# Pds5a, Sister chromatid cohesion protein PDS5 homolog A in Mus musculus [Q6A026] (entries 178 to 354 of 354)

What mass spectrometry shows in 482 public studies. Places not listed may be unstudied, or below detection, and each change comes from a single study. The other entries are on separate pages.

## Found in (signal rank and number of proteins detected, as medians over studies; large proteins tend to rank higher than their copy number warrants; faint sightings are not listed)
• cecum  rank 1900 of 4200 (1 study)
• hepatoma cells  rank 2800 of 8600 (1 study)
• liver  rank 2300 of 5700 (46 studies, middle half 1900 to 3600)
• alveolar type 2 cells  rank 1800 of 3700 (1 study)
• small intestine epithelium  rank 2200 of 4900 (1 study)
• paw skin  rank 2600 of 6900 (2 studies)
• pericytes  rank 2200 of 5000 (1 study)
• cerebral microvessels  rank 1500 of 2300 (1 study)
• ovary  rank 2700 of 6900 (2 studies, 2000 to 3300)
• colon  rank 2000 of 3900 (9 studies, middle half 1600 to 2300)
• cortical thymic epithelial cells  rank 1700 of 2900 (1 study)
• Paneth cells  rank 2200 of 4600 (1 study)
• pancreatic cancer cells  rank 2700 of 7100 (1 study)
• peritoneal macrophages  rank 2700 of 6800 (1 study)
• pancreatic islets  rank 2500 of 5900 (5 studies, 1100 to 2800)
• skin fibroblasts  rank 2400 of 5400 (1 study)
• brain endothelial cells  rank 2500 of 5500 (3 studies, 2000 to 2500)
• Y1 cells  rank 1900 of 3400 (1 study)
• cancer-associated fibroblasts  rank 2500 of 5500 (1 study)
• kidney  rank 2500 of 5700 (19 studies, middle half 2100 to 3400)
• large intestine  rank 2900 of 7300 (1 study)
• small cell lung cancer cells  rank 2600 of 5700 (1 study)
• NCU10K cells  rank 2000 of 3600 (1 study)
• cortico-hippocampal neurons  rank 2100 of 3800 (1 study)
• stomach  rank 3000 of 7700 (3 studies, 3000 to 3100)
• Paneth cells (Mus musculus with Salmonella enterica)  rank 2300 of 4600 (1 study)
• striatum  rank 2800 of 6500 (3 studies, 2200 to 4100)
• oocytes  rank 2400 of 4700 (2 studies, 2100 to 2600)
• cortical cultures  rank 1800 of 2700 (2 studies, 740 to 2800)
• intestine  rank 3000 of 7600 (3 studies, 1600 to 4200)
• brown adipose tissue  rank 2400 of 4700 (3 studies, 1400 to 4800)
• tenocytes  rank 2800 of 6200 (1 study)
• Hoxb8-derived macrophages  rank 2300 of 4300 (1 study)
• skeletal muscle  rank 2900 of 6500 (3 studies, 720 to 4300)
• neuroblastoma tumor  rank 3300 of 8200 (2 studies, 2200 to 4400)
• muscle  rank 2100 of 3500 (1 study)
• pancreatic epithelial cells  rank 2600 of 5400 (1 study)
• cortical GFP-negative cells  rank 2300 of 3900 (2 studies, 1700 to 2900)
• splenic red pulp macrophages  rank 3000 of 6400 (1 study)
• bone marrow-derived dendritic cells  rank 2100 of 3200 (1 study)
• forebrain excitatory neurons  rank 2600 of 4700 (1 study)
• heart  rank 2700 of 4900 (8 studies, middle half 2100 to 2900)
• cerebellum  rank 3200 of 6600 (5 studies, 2000 to 4700)
• astrocytes  rank 3300 of 6800 (2 studies, 2600 to 3900)
• Hepa 1-6 cells  rank 3600 of 7800 (1 study)
• gonadal white adipocytes  rank 3600 of 7600 (1 study)
• hippocampal neurons  rank 3600 of 7300 (2 studies, 3500 to 3800)
• cerebral cortex  rank 3500 of 6600 (3 studies, 1200 to 4400)
• hippocampus  rank 3600 of 6700 (6 studies, 1800 to 4800)
• cortical cultures (Mus musculus with Human alphaherpesvirus 1)  rank 2900 of 4100 (1 study)
• brain  rank 3700 of 6600 (11 studies, middle half 3100 to 3900)
• left atrium  rank 3400 of 5500 (1 study)
• calvarial osteoblasts  rank 3200 of 4800 (1 study)
• right atrium  rank 3500 of 5500 (1 study)
• primary neurons  rank 4600 of 9200 (1 study)
• sciatic nerve  rank 4200 of 7100 (2 studies, 4100 to 4200)
• cortex  rank 4100 of 6700 (1 study)
• visceral adipose tissue  rank 4800 of 8700 (1 study)
• thalamus  rank 4800 of 8800 (1 study)
• kidney tubules  rank 4100 of 6100 (2 studies, 3600 to 4500)
• subcutaneous adipose tissue  rank 4900 of 8700 (1 study)
• spinal cord  rank 4400 of 6900 (1 study)
• adipose tissue  rank 4500 of 6500 (1 study)
• gonadal adipose tissue  rank 4500 of 6400 (1 study)

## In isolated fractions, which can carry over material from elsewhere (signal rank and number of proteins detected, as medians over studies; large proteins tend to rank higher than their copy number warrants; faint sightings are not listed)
• embryonic stem cells, nuclear extract  rank 170 of 3200 (2 studies, 120 to 210)
• epiblast stem cells, chromatin  rank 200 of 4000 (1 study)
• embryonic fibroblasts, chromatin gradient fraction 2  rank 150 of 1900 (1 study)
• early differentiated embryonic stem cells, chromatin  rank 220 of 4200 (1 study)
• embryonic stem cells, chromatin  rank 340 of 3400 (6 studies, 130 to 830)
• forebrain excitatory neurons, nucleus  rank 360 of 2100 (1 study)
• liver, pericentric heterochromatin  rank 390 of 2100 (1 study)
• liver, nucleus  rank 460 of 2800 (1 study)
• pluripotent stem cells, chromatin  rank 650 of 5600 (1 study)
• embryonic stem cells, nucleus  rank 570 of 4200 (3 studies, 150 to 590)
• C2C12 cells, nucleus  rank 760 of 5800 (1 study)
• J774 macrophages, light membranes  rank 570 of 3100 (1 study)
• pancreas, soluble fraction  rank 670 of 4000 (1 study)
• brain, pericentric heterochromatin  rank 660 of 2800 (1 study)
• bone marrow, membranes  rank 1200 of 8500 (1 study)
• bone marrow, cytoplasm  rank 1200 of 7300 (1 study)
• stem cells, chromatin  rank 980 of 4600 (1 study)
• embryonic stem cells, mitotic chromosomes  rank 830 of 3100 (1 study)
• heart left ventricle, soluble fraction  rank 1300 of 5500 (1 study)
• embryonic stem cells, cytosol  rank 990 of 3300 (1 study)
• MH-S cells, extracellular vesicles  rank 1200 of 4300 (1 study)
• C2C12 cells, cytoplasm  rank 1600 of 6900 (1 study)
• brain endothelial cells, extracellular vesicles  rank 1400 of 4900 (1 study)

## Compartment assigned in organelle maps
• nucleus  kidney, liver

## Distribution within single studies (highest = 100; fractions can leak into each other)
• glomerular endothelial cells 100, mesangial cells 75, podocytes 37
• liver 100, kidney 59, brain 35
• blastocyst 100, morula 40, 8-cell embryo 40, 4-cell embryo 24, down to late 1-cell embryo 13
• microglia 100, BV-2 cells 23, cultured microglia 19
• bone marrow 100, small intestine 83, spleen 74, lung 71, down to brain 21
• paw skin 100, dorsal root ganglion 36, sciatic nerve 32, dorsal spinal cord 22
• fractions of neural stem cells: nucleus 100, whole 27, cytosol 13
• cerebellum 100, olfactory bulb 69, septum 59, hippocampus 51, down to striatum 49

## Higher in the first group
• blastocyst vs full-grown oocyte, in blastocysts from C57BL/6J female x PWK/PhJ male mice, cultured in vitro from 8-cell embryos vs full-grown oocytes of C57BL/6J female mice: quantified only in Blastocyst (n=2)
• SEKI melanoma xenograft cachexia vs tumour-free controls, females, in liver of BALB/c nude mice: 1.6-fold (n=2)
• SEKI melanoma xenograft cachexia vs tumour-free controls, males, in liver of BALB/c nude mice: 2.2-fold (n=2)

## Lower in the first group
• anti-CD40 + IL-4 (40 h) vs naive, in B cells purified from lymph nodes of adult C57BL/6 mice: 1.5-fold (n=3)
• anti-IgM + anti-CD40 (40 h) vs naive, in B cells purified from lymph nodes of adult C57BL/6 mice: 1.5-fold (n=3)
• anti-IgM + anti-CD40 + IL-4 (40 h) vs naive, in B cells purified from lymph nodes of adult C57BL/6 mice: 1.5-fold (n=3)
• anti-IgM + IL-4 (40 h) vs naive, in B cells purified from lymph nodes of adult C57BL/6 mice: 1.6-fold (n=3)
• 4 weeks vs 1 week of age, in brain of C57BL/6J mice: 1.6-fold (n=9)
• DSS colitis day 10 vs healthy, in decellularized extracellular matrix of colon from mice: 1.7-fold (n=5)
• Citrobacter rodentium infection (14 days) vs uninfected, in Dhps floxed mice, in isolated colonic epithelial cells of mice: 2.7-fold (n=4)
• Citrobacter rodentium infection (14 days) vs uninfected, in epithelial Dhps-deleted mice, in isolated colonic epithelial cells of mice: 3.5-fold (n=3)
• differentiated enterocyte-like state (Wnt inhibition with IWP-2) vs crypt-like state (Wnt stimulation with CHIR99021), in mini-gut organoids grown from mouse Lgr5+ intestinal stem cells in Matrigel: 1.5-fold (n=3)
• differentiated (Wnt inhibition, IWP-2) vs crypt-like (Wnt stimulation, CHIR99021), in mini-gut organoids grown in Matrigel from mouse Lgr5+ intestinal stem cells: 1.5-fold (n=3)
• 4 weeks vs 1 week of age, in kidney of C57BL/6J mice: 1.7-fold (n=10)
• ethanol vs untreated, in wild-type cells, in mouse kidney medullary (KM) cells: 1.5-fold (n=3)
• Apc/Smad4 intestinal cancer cachexia vs wild-type littermates, females, in liver of C57BL/6N-background mice: 1.7-fold (n=2)
• IgE and IL-4 vs untreated, in cultured primary mouse mast cells: 1.7-fold (n=4)
• IL-4 and IL-33 vs untreated, in cultured primary mouse mast cells: 1.6-fold (n=4)
• IgE, IL-4 and IL-33 vs untreated, in cultured primary mouse mast cells: 1.8-fold (n=4)
• E15.5 vs E14, in neocortex lysate of CD-1 mice: 1.7-fold (n=3)
• E17 vs E15.5, in polysome fraction from neocortex of CD-1 mice: 3.7-fold (n=3)
• postnatal day 15 vs day 10, in oocytes isolated from mouse ovaries: 3.2-fold (n=6)

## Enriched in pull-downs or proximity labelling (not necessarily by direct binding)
• HA-IKZF1 wild-type pull-down vs control cells pull-down, in anti-HA pull-downs from mouse B3 pre-B cells: 16-fold (n=3)
• CD5-OST pull-down vs wild-type control pull-down, anti-CD3 and anti-CD4 stimulation for 300 s, in Strep-Tactin pull-downs from short-term expanded primary CD4+ T cells of mice: 3-fold (n=3)
• EdU pulse vs DMSO control, harvested immediately, in streptavidin pull-downs of EdU-labelled DNA-bound proteins from murine polyomavirus-infected C57 mouse embryonic fibroblasts: 19-fold (n=5)
• EdU pulse-chase (2 h) vs DMSO control with 2 h chase, in streptavidin pull-downs of EdU-labelled DNA-bound proteins from murine polyomavirus-infected C57 mouse embryonic fibroblasts: 14-fold (n=5)
• full-length ZFP57-TurboID pull-down vs TurboID alone, in streptavidin pull-downs of biotinylated proteins from nuclei of mouse embryonic stem cells: 3.2-fold (n=4)
• Flag-SUZ12-L pull-down vs untagged Suz12 knockout, in anti-FLAG pull-downs from nuclear extracts of mouse embryonic stem cells: quantified only in SUZ12-L rescue (n=3)
• GR ChIP vs IgG ChIP, high-fat diet, in anti-GR chromatin pull-downs from liver of mice on a high-fat diet vs anti-IgG chromatin pull-downs from liver of mice on a high-fat diet: quantified only in HF GR (n=3)

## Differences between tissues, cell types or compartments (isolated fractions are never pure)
• isolated brain endothelial cells vs full brain tissue, in Mus musculus: 5.7-fold higher (n=4)
• cerebellum vs frontal cortex, in Mus musculus: 2-fold higher (n=8)
• dentate gyrus granule cells vs CA pyramidal cells, in Mus musculus: 2.4-fold higher (n=2)
• nuclear extract vs cytosolic fraction, in fractions of E14 mouse embryonic stem cells: 6.5-fold higher (n=2)
• villi vs crypts, both pair-fed, in Mus musculus: 1.9-fold lower (n=7)
• kidney vs brain, in Mus musculus: 1.7-fold higher (n=2)
• kidney vs liver, ZT4, in Mus musculus nuclear extract: 2.2-fold lower (n=3)
• kidney vs liver, ZT7, in Mus musculus nuclear extract: 1.5-fold lower (n=3)
• abscess vs cortex, 4 days post infection, in Mus musculus: 2.8-fold higher (n=3)
• liver vs brain, in Mus musculus: 2.9-fold higher (n=2)
• nucleus vs whole cell input, in mouse neural stem cells: 3.7-fold higher (n=4)
• nucleus vs cytosol, in mouse neural stem cells: 7.6-fold higher (n=4)
• podocytes vs endothelial cells, in Mus musculus: 2.5-fold lower (n=5)
• outer nuclear layer vs photoreceptor segments, in control mice, in Mus musculus: 14-fold higher (n=6)
• TIS vs parental cell lysate, in Mus musculus T-cell blasts: 8.8-fold lower (n=3)
• exosomes vs parental cell lysate, in Mus musculus T-cell blasts: 2.8-fold lower (n=3)
• TIS vs parental cell lysate, in Mus musculus T-cell blasts: 3.8-fold lower (n=3)
• exosomes vs parental cell lysate, in Mus musculus T-cell blasts: 1.9-fold lower (n=3)

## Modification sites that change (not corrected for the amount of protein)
• S1096 phosphorylation (Q6A026): ruxolitinib and EPO vs EPO alone, wild-type JAK2, in mouse Ba/F3 pro-B cells expressing JAK2: 3.5-fold lower (n=4)
• S1174 phosphorylation (Q6A026): day 3 vs day 1 after plating, wild-type Erk1, in mouse NIH3T3 cell clones stably expressing human Erk1: 2.6-fold lower (n=3)
• S1174 phosphorylation (Q6A026): day 3 vs day 1 after plating, Erk1 R84H, in mouse NIH3T3 cell clones stably expressing human Erk1: 2.1-fold lower (n=3)
• S1181 phosphorylation (Q6A026): ruxolitinib and EPO vs EPO alone, wild-type JAK2, in mouse Ba/F3 pro-B cells expressing JAK2: 2.9-fold lower (n=4)
• S1185 phosphorylation (Q6A026): JAK2 V617F vs wild-type JAK2, both untreated, in mouse Ba/F3 pro-B cells expressing JAK2: 2.2-fold higher (n=4)
• S1185 phosphorylation (Q6A026): ruxolitinib and EPO vs EPO alone, wild-type JAK2, in mouse Ba/F3 pro-B cells expressing JAK2: 1.8-fold lower (n=4)
• S1186 phosphorylation (Q6A026): ruxolitinib and EPO vs EPO alone, wild-type JAK2, in mouse Ba/F3 pro-B cells expressing JAK2: 2-fold lower (n=4)
• S1194 phosphorylation (Q6A026): BCNU and auranofin (2 h) vs untreated, both without insulin, in 3T3-L1 adipocytes differentiated in culture from fibroblasts: 1.7-fold higher (n=4)
• S1194 phosphorylation (Q6A026): JAK2 V617F vs wild-type JAK2, both untreated, in mouse Ba/F3 pro-B cells expressing JAK2: 2-fold higher (n=4)
• S1194 phosphorylation (Q6A026): EPO vs untreated, wild-type JAK2, in mouse Ba/F3 pro-B cells expressing JAK2: 1.6-fold higher (n=4)
• S1194 phosphorylation (UID26776): 1 Gy X-rays vs unirradiated, 5 min after irradiation, in mouse IB10 embryonic stem cells: 1.6-fold higher (n=6)
• S1194 phosphorylation (UID26776): 0.1 Gy X-rays vs unirradiated, 0.5 h after irradiation, in mouse IB10 embryonic stem cells: 1.6-fold higher (n=6)
• S1194 phosphorylation (UID26776): 0.1 Gy X-rays vs unirradiated, 24 h after irradiation, in mouse IB10 embryonic stem cells: 1.9-fold higher (n=6)
• S1274 phosphorylation (Q6A026): 4OHT induction of cRAF-ErT2 (2 h) vs non-induced, both with DMSO, in Erk1-knockout, Erk2-null mouse embryonic stem cells expressing analogue-sensitive Erk2 Q103A and inducible cRAF-ErT2: 2.3-fold higher (n=3)
• S1274 phosphorylation (Q6A026): pilocarpine-induced status epilepticus vs mock treatment, both 4 h after, diazepam given to both, in hippocampus of adult male C57BL/6N mice: 3.5-fold higher (n=4)
• S1274 phosphorylation (Q6A026): pilocarpine-induced status epilepticus vs mock treatment, both 24 h after, diazepam given to both, in hippocampus of adult male C57BL/6N mice: 2.1-fold higher (n=4)
• S1274 phosphorylation (Q6A026): norepinephrine (30 min) vs untreated, in isolated pancreatic islets of mice: 1.4-fold lower (n=3)
• S1300 phosphorylation (Q6A026): insulin stimulation vs no insulin, both untreated, in 3T3-L1 adipocytes differentiated in culture from fibroblasts: 3.1-fold higher (n=4)
• S1300 phosphorylation (Q6A026): insulin (100 nM, 10 min) vs no insulin, in control cells, in mouse 3T3-L1 adipocytes differentiated in culture: 2.8-fold higher (n=6)
• S1300 phosphorylation (Q6A026): insulin (100 nM, 10 min) vs no insulin, in dexamethasone-treated cells, in mouse 3T3-L1 adipocytes differentiated in culture: 2.6-fold higher (n=4)
• S1300 phosphorylation (Q6A026): insulin (100 nM, 10 min) vs no insulin, in TNF-treated cells, in mouse 3T3-L1 adipocytes differentiated in culture: 2.3-fold higher (n=4)
• S1300 phosphorylation (Q6A026): insulin (100 nM, 10 min) vs no insulin, in MPQ-treated cells, in mouse 3T3-L1 adipocytes differentiated in culture: 2.9-fold higher (n=4); this study has 4 more such comparisons
• S1300 phosphorylation (Q6A026): Ybx1 shRNA knockdown vs non-targeting shRNA, in mouse Ba/F3 pro-B cells expressing JAK2 V617F: 1.7-fold lower (n=4)
• S1300 phosphorylation (Q6A026): 72 h of epiblast-like cell induction vs untreated, in mouse embryonic stem cells (E14TG2a) differentiated towards epiblast-like cells: 2.5-fold higher (n=4)
• S1300 phosphorylation (UID26771): 1 Gy X-rays vs unirradiated, 0.5 h after irradiation, in mouse IB10 embryonic stem cells: 1.6-fold higher (n=6)
• S1300 phosphorylation (Q6A026): pilocarpine-induced status epilepticus vs mock treatment, both 4 h after, diazepam given to both, in hippocampus of adult male C57BL/6N mice: 1.7-fold higher (n=4)
• T1191 phosphorylation (Q6A026): insulin (100 nM, 10 min) vs no insulin, in control cells, in mouse 3T3-L1 adipocytes differentiated in culture: 8.4-fold higher (n=6)
• T1207 phosphorylation (Q6A026): HBSS starvation (1 h) vs fed DMEM, in ULK1-re-expressing cells, in ULK1/ULK2 double knockout mouse embryonic fibroblasts: 2.3-fold lower (n=5)
• T1207 phosphorylation (Q6A026): etoposide (0.5 µM, 4 h) vs untreated, in mouse embryonic stem cells grown in SILAC medium: 1.6-fold lower (n=2)
• T1207 phosphorylation (Q6A026): day 3 vs day 1 after plating, Erk1 R84H, in mouse NIH3T3 cell clones stably expressing human Erk1: 2.8-fold lower (n=3)
• T1207 phosphorylation (Q6A026): day 3 vs day 1 after plating, Erk1 R84S, in mouse NIH3T3 cell clones stably expressing human Erk1: 2-fold lower (n=3)
• T1207 phosphorylation (Q6A026): Fgfr2 lacking exon 18 overexpression vs GFP, in mouse NMuMG mammary epithelial cells stably expressing the indicated construct: 1.5-fold lower (n=4)
• T731 phosphorylation (Q6A026): Fgfr2 lacking exon 18 overexpression vs GFP, in mouse NMuMG mammary epithelial cells stably expressing the indicated construct: 1.6-fold lower (n=4)
• T731 phosphorylation (Q6A026): Fgfr2 lacking exon 18 vs full-length Fgfr2, in mouse NMuMG mammary epithelial cells stably expressing the indicated construct: 1.5-fold lower (n=4)